**Murocholic acid**

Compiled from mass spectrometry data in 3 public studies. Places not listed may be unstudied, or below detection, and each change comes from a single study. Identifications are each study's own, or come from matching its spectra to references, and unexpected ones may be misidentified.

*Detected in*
• blood plasma (Homo sapiens)  1 study
• blood serum (Homo sapiens)  1 study
• small intestine contents (Mus musculus)  1 study